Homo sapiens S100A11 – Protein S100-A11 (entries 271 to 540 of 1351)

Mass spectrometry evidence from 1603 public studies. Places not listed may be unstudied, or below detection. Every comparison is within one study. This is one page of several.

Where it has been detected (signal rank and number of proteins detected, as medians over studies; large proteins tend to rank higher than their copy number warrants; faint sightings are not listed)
• SIG-M5 cells	#240 of 5800 (1 study)
• MRC-5 cells	#190 of 3500 (3 studies, 110 to 280)
• NB4 cells	#230 of 4900 (2 studies, 200 to 260)
• colon submucosa/wall	#180 of 3000 (1 study)
• SK-N-SH cells (Homo sapiens with West Nile virus)	#180 of 3200 (1 study)
• anus	#170 of 2600 (1 study)
• OVSAHO cells	#230 of 5000 (1 study)
• lung alveoli	#140 of 1700 (1 study)
• BxPC-3 cells	#180 of 2800 (4 studies, 96 to 180)
• visceral adipose tissue	#160 of 2300 (3 studies, 110 to 210)
• saliva (microbial community with Homo sapiens)	#120 of 1200 (2 studies, 49 to 190)
• HSC-6 cells	#190 of 3200 (1 study)
• H460 cells	#230 of 4800 (2 studies, 170 to 300)
• QH cells	#200 of 3500 (1 study)
• gingival crevicular fluid (Homo sapiens with microbial community)	#170 of 2500 (1 study)
• OE33 cells	#230 of 4600 (2 studies, 200 to 260)
• SK-N-SH cells	#200 of 3300 (1 study)
• proximal colon	#140 of 1600 (1 study)
• Huh-7 Lunet cells	#180 of 2700 (1 study)
• THP-1 cells	#230 of 4400 (18 studies, middle half 110 to 440)
• cortex-derived Silk-Ovarioids	#84 of 580 (1 study)
• H1688 cells	#160 of 2200 (1 study)
• granulosa cells	#220 of 4000 (4 studies, 91 to 360)
• SUIT-2 cells	#170 of 2300 (2 studies, 65 to 270)
• CD4+CCR6+ T cells	#250 of 5000 (1 study)
• HPNE cells	#180 of 2600 (2 studies, 79 to 280)
• intermediate monocytes	#230 of 4100 (1 study)
• MD55A3 cells	#310 of 7700 (1 study)
• MIA PaCa-2 cells	#250 of 5000 (12 studies, middle half 120 to 530)
• PL45 cells	#180 of 2500 (1 study)
• MV4-11 cells	#290 of 6300 (6 studies, 73 to 770)
• sputum	#110 of 960 (5 studies, 49 to 180)
• RPE1 cells	#220 of 3800 (4 studies, 83 to 320)
• OPM-2 cells	#330 of 8100 (1 study)
• BT-549 cells	#280 of 5900 (4 studies, 25 to 3100)
• A549 cells (Homo sapiens with Influenza A virus)	#310 of 7100 (4 studies, 110 to 850)
• CuFi-5 cells	#220 of 3700 (1 study)
• CD34+ hematopoietic stem/progenitor cells	#320 of 7000 (1 study)
• pericytes (Homo sapiens with Severe acute respiratory syndrome coronavirus 2)	#310 of 6500 (1 study)
• KG-1 cells	#300 of 6000 (1 study)
• MRC-5 cells (Homo sapiens with Simian adenovirus Y25 with Severe acute respiratory syndrome coronavirus 2)	#300 of 5900 (1 study)
• prostate	#190 of 2500 (4 studies, 65 to 320)
• A431/CCKBR cells	#230 of 3500 (1 study)
• maternal-fetal contact region	#140 of 1200 (1 study)
• regulatory T cells	#220 of 3100 (1 study)
• A375 cells	#290 of 5500 (15 studies, middle half 120 to 820)
• adipose tissue mast cells	#210 of 3000 (1 study)
• DKFZ-BT40 cells	#290 of 5600 (1 study)
• blood neutrophils	#230 of 3500 (10 studies, middle half 190 to 280)
• WM239A cells	#330 of 7200 (1 study)
• dental pulp stem cells	#260 of 4400 (1 study)
• OKF6/TERT1 cells	#260 of 4100 (1 study)
• gingival crevicular fluid	#120 of 880 (1 study)
• HFF-1 cells (Homo sapiens with Human betaherpesvirus 5)	#290 of 5100 (1 study)
• 2102Ep cells	#230 of 3200 (1 study)
• ascending colon	#190 of 2300 (1 study)
• LNCaP AI cells	#340 of 6700 (1 study)
• NCI-H1568 cells	#350 of 7200 (1 study)
• PC-3 cells	#330 of 6400 (9 studies, middle half 190 to 600)
• arterial media	#110 of 670 (1 study)
• UT-7 cells	#320 of 5900 (1 study)
• PEO1 cells	#330 of 6300 (1 study)
• MDA-MB-468 cells	#310 of 5600 (5 studies, 70 to 1100)
• LPS141 cells	#340 of 6600 (1 study)
• MelJuSo cells	#300 of 5000 (2 studies, 250 to 340)
• trophectoderm-like cells	#390 of 8600 (1 study)
• femoral artery	#250 of 3600 (1 study)
• H9 embryonic stem cells	#290 of 4600 (1 study)
• brain microvascular endothelial cells	#300 of 4900 (5 studies, 41 to 790)
• endometrial organoids	#140 of 1100 (1 study)
• OECM-1 cells	#360 of 6700 (1 study)
• MDA-MB-231 cells	#280 of 4100 (40 studies, middle half 100 to 710)
• CD4+ T cells	#210 of 2300 (4 studies, 88 to 1000)
• tear fluid and conjunctival cells	#150 of 1100 (1 study)
• ACHN cells	#260 of 3400 (1 study)
• pancreatic cancer cells	#350 of 6300 (3 studies, 79 to 1100)
• A-498 cells	#330 of 5300 (2 studies, 200 to 460)
• semen	#160 of 1300 (2 studies, 140 to 180)
• HMy2.C1R cells	#400 of 7700 (1 study)
• VCaP cells	#360 of 6300 (2 studies, 350 to 360)
• vertebra	#340 of 5700 (1 study)
• HepaRG cells	#210 of 2200 (3 studies, 78 to 610)
• fibroblastic foci	#200 of 2000 (2 studies, 140 to 270)
• meningioma	#150 of 1100 (3 studies, 8 to 230)
• T24 cells	#250 of 3000 (3 studies, 21 to 1300)
• ML-2 cells	#350 of 5800 (1 study)
• naive T cells	#340 of 5400 (1 study)
• DU145 cells	#370 of 6200 (2 studies, 240 to 490)
• sonicate fluid	#200 of 1900 (2 studies, 120 to 290)
• urinary bladder	#260 of 3100 (2 studies, 120 to 410)
• seminal vesicle	#200 of 1800 (1 study)
• CaOV3 cells	#340 of 5000 (1 study)
• 1321N1 cells	#500 of 11000 (1 study)
• T cells	#290 of 3700 (5 studies, 22 to 2000)
• myotubes	#240 of 2500 (3 studies, 52 to 280)
• Tig120 fibroblasts	#280 of 3500 (1 study)
• patient-derived glioblastoma cells	#310 of 4100 (1 study)
• alveoli	#180 of 1400 (1 study)
• pericytes (Homo sapiens with Human immunodeficiency virus 1 with Severe acute respiratory syndrome coronavirus 2)	#390 of 6500 (1 study)
• chorionic villus	#130 of 680 (1 study)
• paraganglioma	#280 of 3500 (1 study)
• DKFZ-BT66 cells	#370 of 5700 (1 study)
• dermal interstitial fluid	#180 of 1300 (1 study)
• CD3+ T cells	#270 of 3100 (1 study)
• thyroid gland	#310 of 4000 (3 studies, 260 to 640)
• HUVEC	#390 of 6300 (6 studies, 57 to 3000)
• gastric tumor stroma	#200 of 1500 (1 study)
• NCI-H660 cells	#480 of 9500 (1 study)
• mural thrombus	#210 of 1700 (1 study)
• A549 cells	#390 of 6200 (30 studies, middle half 140 to 930)
• embryo	#170 of 1200 (1 study)
• bone marrow mesenchymal stromal cells	#350 of 4800 (2 studies, 310 to 390)
• limbal epithelial stem cells	#320 of 4100 (1 study)
• CD8+ T cell clones	#270 of 2800 (1 study)
• low-density neutrophils	#290 of 3200 (1 study)
• umbilical cord blood	#240 of 2200 (1 study)
• mature scar	#190 of 1400 (1 study)
• leukocytes	#150 of 880 (1 study)
• triple-negative breast cancer cells	#250 of 2300 (1 study)
• SW48 cells	#300 of 3400 (1 study)
• SEM cells	#470 of 8100 (1 study)
• pelvis	#380 of 5400 (1 study)
• HBEC3-KT cells	#360 of 4600 (1 study)
• placenta	#210 of 1600 (3 studies, 86 to 1200)
• H226 cells	#300 of 3100 (1 study)
• bone marrow	#340 of 3800 (2 studies, 87 to 580)
• cervix	#120 of 460 (1 study)
• Caki-2 cells	#250 of 2100 (2 studies, 190 to 310)
• EOL-1 cells	#420 of 5900 (1 study)
• THP-1 cells (Homo sapiens with Semliki Forest virus)	#390 of 4900 (1 study)
• lung tumor	#380 of 4700 (5 studies, 20 to 3200)
• HCT-15 cells	#420 of 5900 (2 studies, 72 to 780)
• articular cartilage	#340 of 3800 (2 studies, 310 to 370)
• bile duct	#290 of 2800 (2 studies, 70 to 510)
• anterior lens capsule	#410 of 5500 (1 study)
• iPSC-derived astrocytes (Homo sapiens with JC polyomavirus)	#480 of 7600 (1 study)
• ovarian carcinoma	#370 of 4400 (1 study)
• 3D intestinal model (Homo sapiens with Entamoeba histolytica)	#200 of 1200 (1 study)
• activated CD4+ T cells	#330 of 3400 (1 study)
• A549-ACE2 cells (Homo sapiens with Severe acute respiratory syndrome coronavirus 2)	#430 of 5700 (3 studies, 120 to 650)
• KKU-100 cells	#64 of 130 (1 study)
• NT2 cells	#440 of 6100 (2 studies, 230 to 660)
• surgical drain fluid	#240 of 1700 (1 study)
• cultured adipocytes	#440 of 6000 (1 study)
• terminal ileum	#220 of 1500 (1 study)
• BT-474 cells	#440 of 5800 (4 studies, 41 to 960)
• liver metastasis	#480 of 7000 (1 study)
• SK-MEL-2 cells	#470 of 6600 (1 study)
• DAOY cells	#450 of 5900 (2 studies, 140 to 760)
• NIH:OVCAR-3 cells	#410 of 4900 (1 study)
• placenta barrier model	#490 of 7000 (1 study)
• WPMY-1 cells	#330 of 3100 (1 study)
• duodenum	#230 of 1500 (1 study)
• Huh7 cells	#500 of 7000 (12 studies, middle half 170 to 800)
• LP-1 cells	#540 of 8100 (1 study)
• DLD-1 cells	#400 of 4600 (7 studies, 54 to 1900)
• cardiac organoids	#430 of 5200 (2 studies, 420 to 440)
• conventional CD4+ T cells	#330 of 3000 (1 study)
• colorectal cancer organoids	#410 of 4600 (4 studies, 120 to 990)
• seminal plasma	#170 of 780 (1 study)
• IGROV1 cells	#430 of 5200 (1 study)
• meibomian gland carcinoma cells	#370 of 3800 (1 study)
• intestine	#280 of 2200 (1 study)
• SK-N-BE(2)-C cells	#420 of 4700 (1 study)
• breast tumor	#350 of 3200 (9 studies, middle half 260 to 460)
• MDA-MB-231-LM2 cells	#460 of 5600 (1 study)
• HEK293 Flp-In cells	#570 of 8400 (1 study)
• SW1463 cells	#580 of 8600 (1 study)
• HFFF-TERT fibroblasts (Homo sapiens with Vaccinia virus)	#520 of 6900 (2 studies, 390 to 650)
• cardiac fibroblasts	#350 of 3200 (2 studies, 240 to 460)
• HFFF-TERT fibroblasts	#520 of 6900 (2 studies, 360 to 690)
• metastatic pancreatic ductal adenocarcinoma tumor	#530 of 7000 (1 study)
• iPSC-derived cardiomyocytes	#490 of 6000 (7 studies, 120 to 2700)
• valve interstitial cells	#550 of 7600 (1 study)
• HT-1080 cells	#450 of 5000 (5 studies, 150 to 2700)
• SiHa cells	#240 of 1400 (1 study)
• WM-266-4 cells	#320 of 2500 (1 study)
• patient-derived tumoroids	#520 of 6600 (1 study)
• H1792 cells	#350 of 2900 (1 study)
• JSQ-3 cells	#370 of 3300 (1 study)
• gastric tumor tissue immune cells	#260 of 1600 (1 study)
• appendix	#300 of 2000 (1 study)
• lung fibroblasts on scaffold	#130 of 390 (1 study)
• carotid atherosclerotic plaque	#360 of 3000 (2 studies, 280 to 440)
• CD8+ T cells	#320 of 2400 (4 studies, 110 to 640)
• peripheral nerve	#140 of 450 (1 study)
• melanoma	#580 of 7300 (3 studies, 89 to 2000)
• H1299 cells	#580 of 7300 (3 studies, 62 to 720)
• MEG-01 cells	#580 of 7300 (2 studies, 550 to 620)
• MCF7 and T47D cells	#590 of 7400 (1 study)
• left atrium	#500 of 5300 (1 study)
• bone marrow stromal cells	#370 of 2800 (2 studies, 110 to 620)
• thoracic aorta	#570 of 6800 (1 study)
• KG-1a cells	#530 of 6000 (1 study)
• 3D intestinal model	#230 of 1100 (1 study)
• chorionic villi	#230 of 1100 (2 studies, 180 to 280)
• adrenal medulla	#340 of 2400 (1 study)
• THP-1 macrophages (Homo sapiens with Vaccinia virus)	#590 of 7200 (1 study)
• ovary	#430 of 3600 (2 studies, 420 to 430)
• mammary gland	#220 of 950 (1 study)
• A549-ACE2 cells	#540 of 5700 (3 studies, 110 to 690)
• HEL cells	#530 of 5500 (1 study)
• SK-MEL-28 cells	#600 of 7000 (2 studies, 300 to 900)
• ECRF24 cells	#420 of 3300 (1 study)
• skeletal muscle myotubes	#420 of 3400 (2 studies, 37 to 810)
• LOUCY cells	#440 of 3600 (1 study)
• BT40 cells	#500 of 4600 (1 study)
• HMC3 cells	#660 of 8100 (2 studies, 500 to 820)
• skull	#470 of 4200 (2 studies, 420 to 520)
• glioma stem cells	#620 of 7000 (3 studies, 260 to 760)
• A549 cells (Homo sapiens with Severe acute respiratory syndrome coronavirus 2)	#470 of 4100 (4 studies, 100 to 1700)
• SupT1 cells	#350 of 2300 (1 study)
• mesangial cells	#610 of 6800 (1 study)
• high-grade glioma	#440 of 3500 (2 studies, 290 to 590)
• iPSC-derived endothelial cells	#610 of 6700 (1 study)
• fibroblasts (Homo sapiens with human cytomegalovirus)	#610 of 6600 (1 study)
• AMO-1 cells	#470 of 3900 (2 studies, 74 to 870)
• A1847 cells	#500 of 4400 (1 study)
• MKN45 cells	#380 of 2400 (1 study)
• OCI-AML5 cells	#590 of 5900 (1 study)
• skin	#340 of 2000 (15 studies, middle half 220 to 500)
• kidney	#400 of 2700 (8 studies, middle half 270 to 590)
• MKN cells	#360 of 2200 (1 study)
• MCF7-TR cells	#280 of 1300 (1 study)
• embryoid bodies	#530 of 4700 (1 study)
• NT2-D1 cells	#540 of 4800 (1 study)
• LS180 cells	#820 of 11000 (1 study)
• thymus	#440 of 3100 (1 study)
• Hs 578T cells	#610 of 5800 (1 study)
• saliva	#220 of 770 (11 studies, middle half 140 to 240)
• cancer-associated fibroblasts	#660 of 6700 (2 studies, 470 to 850)
• mitral valve	#440 of 3000 (1 study)
• pelvis bone marrow	#600 of 5500 (1 study)
• UMRC-2 cells	#400 of 2400 (1 study)
• KMS-34 cells	#560 of 4700 (1 study)
• GAMG cells	#690 of 7000 (2 studies, 270 to 1100)
• skin tumor	#490 of 3500 (2 studies, 25 to 950)
• SH-SY5Y cells	#700 of 7100 (13 studies, middle half 470 to 2100)
• urine	#300 of 1300 (10 studies, middle half 250 to 360)
• liver spheroids	#510 of 3700 (2 studies, 390 to 630)
• podocytes	#430 of 2700 (2 studies, 240 to 630)
• fibroblasts	#630 of 5700 (6 studies, 170 to 2700)
• uterosacral ligament	#250 of 870 (1 study)
• EA.hy926 cells	#750 of 7900 (2 studies, 89 to 1400)
• SK-MEL-147 cells	#760 of 8000 (1 study)
• HFFF-TERT fibroblasts (Homo sapiens with Human betaherpesvirus 5)	#710 of 7000 (2 studies, 500 to 920)
• astrocytes	#540 of 4000 (3 studies, 420 to 1100)
• iPSC-derived cardiac cells	#710 of 6800 (1 study)
• A2780 cells	#680 of 6100 (4 studies, 430 to 1400)
• SW620 cells	#700 of 6500 (5 studies, 240 to 1500)
• breast cell lines	#420 of 2300 (1 study)
• HFFF2 cells	#710 of 6700 (1 study)
• ovarian clear cell carcinoma cells	#680 of 6100 (1 study)
• differentiated SH-SY5Y cells	#320 of 1300 (1 study)
• decidua	#380 of 1900 (1 study)
• exocrine pancreas	#670 of 5800 (2 studies, 160 to 1200)
• upper respiratory tract swabs (Homo sapiens with Severe acute respiratory syndrome coronavirus 2)	#310 of 1200 (1 study)
• HFE145 cells	#440 of 2400 (1 study)
• RS4;11 cells	#680 of 5800 (1 study)
• Kasumi-1 cells	#600 of 4500 (3 studies, 430 to 970)
• A549 cells (Homo sapiens with Human adenovirus C serotype 5)	#670 of 5600 (1 study)
• MNT-1 cells	#680 of 5800 (2 studies, 80 to 1300)
• temporal artery	#590 of 4200 (1 study)
• SF188 cells	#480 of 2800 (1 study)
• nasal mucosa	#450 of 2400 (2 studies, 160 to 740)
• K562 cells	#720 of 6000 (22 studies, middle half 260 to 1000)
• kidney organoids	#570 of 3800 (2 studies, 190 to 950)
• mammary epithelial and breast cancer cell lines	#600 of 4300 (1 study)
• GP2d cells	#730 of 6200 (1 study)
• skin dermal-epidermal junction	#280 of 920 (1 study)